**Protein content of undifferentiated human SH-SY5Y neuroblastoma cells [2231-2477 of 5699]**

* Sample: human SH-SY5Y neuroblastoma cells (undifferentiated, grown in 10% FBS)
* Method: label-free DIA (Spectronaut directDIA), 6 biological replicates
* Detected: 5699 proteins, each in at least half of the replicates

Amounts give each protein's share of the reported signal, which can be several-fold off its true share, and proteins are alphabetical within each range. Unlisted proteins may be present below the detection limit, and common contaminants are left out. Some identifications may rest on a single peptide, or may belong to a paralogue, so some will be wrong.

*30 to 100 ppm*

| Gene name | Protein name |
| --- | --- |
| AAGAB | Alpha- and gamma-adaptin-binding protein p34 |
| AARSD1 | Alanyl-tRNA editing protein Aarsd1 |
| ABHD16A | Phosphatidylserine lipase ABHD16A |
| ACAD8 | Isobutyryl-CoA dehydrogenase, mitochondrial |
| AFG3L2 | Mitochondrial inner membrane m-AAA protease component AFG3L2 |
| AGAP3 | Arf-GAP with GTPase, ANK repeat and PH domain-containing protein 3 |
| AKAP12 | A-kinase anchor protein 12 |
| ALDH1B1 | Aldehyde dehydrogenase X, mitochondrial |
| ALDH4A1 | Delta-1-pyrroline-5-carboxylate dehydrogenase, mitochondrial |
| ANXA11 | Annexin A11 |
| ARFGAP1 | ADP-ribosylation factor GTPase-activating protein 1 |
| ARG1 | Arginase-1 |
| ARGLU1 | Arginine and glutamate-rich protein 1 |
| ARID2 | AT-rich interactive domain-containing protein 2 |
| ARMC6 | Armadillo repeat-containing protein 6 |
| ARVCF | Splicing regulator ARVCF |
| AS3MT | Arsenite methyltransferase |
| AVL9 | Late secretory pathway protein AVL9 homolog |
| BABAM1 | BRISC and BRCA1-A complex member 1 |
| BABAM2 | BRISC and BRCA1-A complex member 2 |
| BACC1 | BPTF-associated chromatin complex component 1 |
| BCKDHB | 2-oxoisovalerate dehydrogenase subunit beta, mitochondrial |
| BRCC3 | Lys-63-specific deubiquitinase BRCC36 |
| BRD4 | Bromodomain-containing protein 4 |
| BYSL | Bystin |
| C12orf56 | Uncharacterized protein C12orf56 |
| C15orf38-AP3S2 | Arpin |
| C8orf82 | UPF0598 protein C8orf82 |
| CACNA2D1 | Voltage-dependent calcium channel subunit alpha-2/delta-1 |
| CCDC22 | Coiled-coil domain-containing protein 22 |
| CD59 | CD59 glycoprotein |
| CENPV | Centromere protein V |
| CHRAC1 | Chromatin accessibility complex protein 1 |
| CHURC1 | Protein Churchill |
| CIAO2B | Cytosolic iron-sulfur assembly component 2B |
| CLASP1 | CLIP-associating protein 1 |
| CLTB | Clathrin light chain B |
| CLUH | Clustered mitochondria protein homolog |
| CMBL | Carboxymethylenebutenolidase homolog |
| COMMD2 | COMM domain-containing protein 2 |
| COPS7A | COP9 signalosome complex subunit 7a |
| COQ6 | Ubiquinone biosynthesis monooxygenase COQ6, mitochondrial |
| COX7C | Cytochrome c oxidase subunit 7C, mitochondrial |
| CPT2 | Carnitine O-palmitoyltransferase 2, mitochondrial |
| CRACD | Capping protein-inhibiting regulator of actin dynamics |
| CSNK2A2 | Casein kinase II subunit alpha' |
| CUL4B | Cullin-4B |
| CUX1 | Homeobox protein cut-like 1 |
| CWC15 | Spliceosome-associated protein CWC15 homolog |
| DDX47 | Probable ATP-dependent RNA helicase DDX47 |
| DDX50 | ATP-dependent RNA helicase DDX50 |
| DENR | Density-regulated protein |
| DERA | Deoxyribose-phosphate aldolase |
| DNAAF10 | Dynein axonemal assembly factor 10 |
| DNAJC8 | DnaJ homolog subfamily C member 8 |
| DTD1 | D-aminoacyl-tRNA deacylase 1 |
| EARS2 | Nondiscriminating glutamyl-tRNA synthetase EARS2, mitochondrial |
| ECHDC1 | Ethylmalonyl-CoA decarboxylase |
| ECI2 | Enoyl-CoA delta isomerase 2 |
| EIF2AK2 | Interferon-induced, double-stranded RNA-activated protein kinase |
| EIF2B1 | Translation initiation factor eIF2B subunit alpha |
| EIF2B2 | Translation initiation factor eIF2B subunit beta |
| ELAC2 | Zinc phosphodiesterase ELAC protein 2 |
| EMC2 | ER membrane protein complex subunit 2 |
| EPM2AIP1 | EPM2A-interacting protein 1 |
| ERI3 | ERI1 exoribonuclease 3 |
| EXOSC3 | Exosome complex component RRP40 |
| EXOSC7 | Exosome complex component RRP42 |
| EXTL2 | Exostosin-like 2 |
| FAM120A | Constitutive coactivator of PPAR-gamma-like protein 1 |
| FAM91A1 | Protein FAM91A1 |
| FBLN1 | Fibulin-1 |
| FBXL18 | F-box/LRR-repeat protein 18 |
| FECH | Ferrochelatase, mitochondrial |
| FOCAD | Focadhesin |
| GALNT2 | Polypeptide N-acetylgalactosaminyltransferase 2 |
| GEMIN5 | Gem-associated protein 5 |
| GGA1 | ADP-ribosylation factor-binding protein GGA1 |
| GGPS1 | Geranylgeranyl pyrophosphate synthase |
| GIGYF2 | GRB10-interacting GYF protein 2 |
| GNB1L | Guanine nucleotide-binding protein subunit beta-like protein 1 |
| GNB4 | Guanine nucleotide-binding protein subunit beta-4 |
| GOLGA2 | Golgin subfamily A member 2 |
| GOLGA3 | Golgin subfamily A member 3 |
| GPC2 | Glypican-2 |
| GRHPR | Glyoxylate reductase/hydroxypyruvate reductase |
| GRWD1 | Glutamate-rich WD repeat-containing protein 1 |
| GSN | Gelsolin |
| GTF2A1 | Transcription initiation factor IIA subunit 1 |
| GTF2B | Transcription initiation factor IIB |
| GTF2F1 | General transcription factor IIF subunit 1 |
| HAND1 | Heart- and neural crest derivatives-expressed protein 1 |
| HBS1L | HBS1-like protein |
| HDAC1 | Histone deacetylase 1 |
| HSPA13 | Heat shock 70 kDa protein 13 |
| HYPK | Huntingtin-interacting protein K |
| INTS11 | Integrator complex subunit 11 |
| IVNS1ABP | Influenza virus NS1A-binding protein |
| KLC2 | Kinesin light chain 2 |
| KLC4 | Kinesin light chain 4 |
| KPNA1 | Importin subunit alpha-5 |
| LARS2 | Leucine--tRNA ligase, mitochondrial |
| LCMT1 | Leucine carboxyl methyltransferase 1 |
| LLPH | Protein LLP homolog |
| LMCD1 | LIM and cysteine-rich domains protein 1 |
| LRWD1 | Leucine-rich repeat and WD repeat-containing protein 1 |
| LSG1 | Large subunit GTPase 1 homolog |
| LTN1 | E3 ubiquitin-protein ligase listerin |
| LTV1 | Protein LTV1 homolog |
| LZTFL1 | Leucine zipper transcription factor-like protein 1 |
| MAD1L1 | Mitotic spindle assembly checkpoint protein MAD1 |
| MAOA | Amine oxidase [flavin-containing] A |
| MAP2K1 | Dual specificity mitogen-activated protein kinase kinase 1 |
| MEA1 | Male-enhanced antigen 1 |
| MEAF6 | Chromatin modification-related protein MEAF6 |
| MEPCE | 7SK snRNA methylphosphate capping enzyme |
| METTL9 | Protein-L-histidine N-pros-methyltransferase |
| MIEN1 | Migration and invasion enhancer 1 |
| MMTAG2 | Multiple myeloma tumor-associated protein 2 |
| MMUT | Methylmalonyl-CoA mutase, mitochondrial |
| MOB2 | MOB kinase activator 2 |
| MRPL11 | Large ribosomal subunit protein uL11m |
| MRPL22 | Large ribosomal subunit protein uL22m |
| MRPL24 | Large ribosomal subunit protein uL24m |
| MRPL27 | Large ribosomal subunit protein bL27m |
| MRPL4 | Large ribosomal subunit protein uL4m |
| MRPL54 | Large ribosomal subunit protein mL54 |
| MRPS16 | Small ribosomal subunit protein bS16m |
| MRPS7 | Small ribosomal subunit protein uS7m |
| MT-ATP6 | ATP synthase F(0) complex subunit a |
| MTA3 | Metastasis-associated protein MTA3 |
| MTX3 | Metaxin-3 |
| MZT1 | Mitotic-spindle organizing protein 1 |
| NACC1 | Nucleus accumbens-associated protein 1 |
| NAGK | N-acetyl-D-glucosamine kinase |
| NARS2 | Asparaginyl-tRNA synthetase |
| NCK1 | SH2/SH3 adapter protein NCK1 |
| NCKAP1 | Nck-associated protein 1 |
| NDRG4 | Protein NDRG4 |
| NDUFA7 | NADH dehydrogenase [ubiquinone] 1 alpha subcomplex subunit 7 |
| NDUFS5 | NADH dehydrogenase [ubiquinone] iron-sulfur protein 5 |
| NFU1 | NFU1 iron-sulfur cluster scaffold homolog, mitochondrial |
| NFYB | Nuclear transcription factor Y subunit beta |
| NOL11 | Nucleolar protein 11 |
| NUP62 | Nuclear pore glycoprotein p62 |
| OSGEP | tRNA N6-adenosine threonylcarbamoyltransferase |
| PAXBP1 | PAX3- and PAX7-binding protein 1 |
| PBK | Lymphokine-activated killer T-cell-originated protein kinase |
| PCYT1A | Choline-phosphate cytidylyltransferase A |
| PDPR | Pyruvate dehydrogenase phosphatase regulatory subunit, mitochondrial |
| PELO | Protein pelota homolog |
| PGM3 | Phosphoacetylglucosamine mutase |
| PGRMC1 | Membrane-associated progesterone receptor component 1 |
| PIN1 | Peptidyl-prolyl cis-trans isomerase NIMA-interacting 1 |
| PIP4P1 | Type 1 phosphatidylinositol 4,5-bisphosphate 4-phosphatase |
| PLA2G4E | Cytosolic phospholipase A2 epsilon |
| POFUT2 | GDP-fucose protein O-fucosyltransferase 2 |
| POLA2 | DNA polymerase alpha subunit B |
| POLD1 | DNA polymerase delta catalytic subunit |
| POR | NADPH--cytochrome P450 reductase |
| PPIG | Peptidyl-prolyl cis-trans isomerase G |
| PPP2R5C | Serine/threonine-protein phosphatase 2A 56 kDa regulatory subunit gamma isoform |
| PPP4R2 | Serine/threonine-protein phosphatase 4 regulatory subunit 2 |
| PPWD1 | Peptidylprolyl isomerase domain and WD repeat-containing protein 1 |
| PRPS2 | Ribose-phosphate pyrophosphokinase 2 |
| PRXL2A | Peroxiredoxin-like 2A |
| PTGFRN | Prostaglandin F2 receptor negative regulator |
| PTPRS | Receptor-type tyrosine-protein phosphatase S |
| PTRH2 | Peptidyl-tRNA hydrolase 2, mitochondrial |
| PUS3 | tRNA pseudouridine(38/39) synthase |
| QTRT1 | Queuine tRNA-ribosyltransferase catalytic subunit 1 |
| RAB13 | Ras-related protein Rab-13 |
| RAD9A | Cell cycle checkpoint control protein RAD9A |
| RBBP5 | Retinoblastoma-binding protein 5 |
| RBBP6 | E3 ubiquitin-protein ligase RBBP6 |
| RBBP9 | Serine hydrolase RBBP9 |
| RIC8B | Chaperone Ric-8B |
| RING1 | E3 ubiquitin-protein ligase RING1 |
| RIOX1 | Ribosomal oxygenase 1 |
| RNF214 | RING finger protein 214 |
| RNF7 | RING-box protein 2 |
| RO60 | RNA-binding protein RO60 |
| RPAP3 | RNA polymerase II-associated protein 3 |
| RPL36AL | Ribosomal protein eL42-like |
| RTN4 | Reticulon-4 |
| SEPTIN10 | Septin-10 |
| SEZ6L2 | Seizure 6-like protein 2 |
| SIN3A | Paired amphipathic helix protein Sin3a |
| SLC11A2 | Natural resistance-associated macrophage protein 2 |
| SLC44A2 | Choline transporter-like protein 2 |
| SMAD2 | Mothers against decapentaplegic homolog 2 |
| SMN1 | Survival motor neuron protein |
| SMNDC1 | Survival of motor neuron-related-splicing factor 30 |
| SNRPB2 | U2 small nuclear ribonucleoprotein B'' |
| SPNS1 | Protein spinster homolog 1 |
| STRA6 | Receptor for retinol uptake STRA6 |
| STX1A | Syntaxin-1A |
| STX8 | Syntaxin-8 |
| SV2A | Synaptic vesicle glycoprotein 2A |
| SYMPK | Symplekin |
| TATDN1 | Deoxyribonuclease TATDN1 |
| TBC1D5 | TBC1 domain family member 5 |
| TERF2IP | Telomeric repeat-binding factor 2-interacting protein 1 |
| TFIP11 | Tuftelin-interacting protein 11 |
| THOC3 | THO complex subunit 3 |
| TIMM10B | Mitochondrial import inner membrane translocase subunit Tim10 B |
| TIMM50 | Mitochondrial import inner membrane translocase subunit TIM50 |
| TIMM8A | Mitochondrial import inner membrane translocase subunit Tim8 A |
| TJP1 | Tight junction protein 1 |
| TMED10 | Transmembrane emp24 domain-containing protein 10 |
| TMEM11 | Transmembrane protein 11, mitochondrial |
| TOMM40 | Mitochondrial import receptor subunit TOM40 homolog |
| TOMM70 | Mitochondrial import receptor subunit TOM70 |
| TOR1AIP1 | Torsin-1A-interacting protein 1 |
| TPP1 | Tripeptidyl-peptidase 1 |
| TRAPPC2/TRAPPC2B | Trafficking protein particle complex subunit 2 |
| TRAPPC3 | Trafficking protein particle complex subunit 3 |
| TRIM24 | Transcription intermediary factor 1-alpha |
| TSEN15 | tRNA-splicing endonuclease subunit Sen15 |
| TTYH3 | Protein tweety homolog 3 |
| TUBAL3 | Tubulin alpha chain-like 3 |
| TWIST1 | Twist-related protein 1 |
| UBE2G2 | Ubiquitin-conjugating enzyme E2 G2 |
| UBE2Q1 | Ubiquitin-conjugating enzyme E2 Q1 |
| UBE2S | Ubiquitin-conjugating enzyme E2 S |
| UBE3A | Ubiquitin-protein ligase E3A |
| UFSP2 | Ufm1-specific protease 2 |
| UNC119B | Protein unc-119 homolog B |
| USP4 | Ubiquitin carboxyl-terminal hydrolase 4 |
| UTP18 | U3 small nucleolar RNA-associated protein 18 homolog |
| VAPA | Vesicle-associated membrane protein-associated protein A |
| VASP | Vasodilator-stimulated phosphoprotein |
| VDAC3 | Non-selective voltage-gated ion channel VDAC3 |
| VPS11 | Vacuolar protein sorting-associated protein 11 homolog |
| VPS18 | Vacuolar protein sorting-associated protein 18 homolog |
| VPS25 | Vacuolar protein-sorting-associated protein 25 |
| VPS4A | Vacuolar protein sorting-associated protein 4A |
| VSNL1 | Visinin-like protein 1 |
| WDR26 | WD repeat-containing protein 26 |
| WRAP73 | WD repeat-containing protein WRAP73 |
| YTHDC1 | YTH domain-containing protein 1 |
| ZC3H18 | Zinc finger CCCH domain-containing protein 18 |
| ZFR | Zinc finger RNA-binding protein |
| ZFYVE19 | Abscission/NoCut checkpoint regulator |
| ZMIZ1 | Zinc finger MIZ domain-containing protein 1 |
| ZNF346 | Zinc finger protein 346 |
| ZNF622 | Cytoplasmic 60S subunit biogenesis factor ZNF622 |